Drosophila melanogaster Protein suppressor of forked (su(f))

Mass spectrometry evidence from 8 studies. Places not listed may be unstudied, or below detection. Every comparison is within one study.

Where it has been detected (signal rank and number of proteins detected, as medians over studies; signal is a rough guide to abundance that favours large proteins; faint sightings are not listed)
  S2R+ cells | no. 1600 of 4200 (1 study)
  preblastoderm embryo extract | no. 1300 of 2500 (1 study)
  head | no. 3400 of 5800 (2 studies, 3100 to 3700)
  prepupa | no. 4200 of 6900 (1 study)

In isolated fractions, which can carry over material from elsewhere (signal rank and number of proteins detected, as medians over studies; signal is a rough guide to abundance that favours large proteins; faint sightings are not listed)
  embryo, nucleus | no. 420 of 3600 (1 study)
  L2-4 cells, soluble nuclear extract | no. 840 of 3800 (1 study)
  S2 cells, lipid droplets | no. 990 of 4100 (1 study)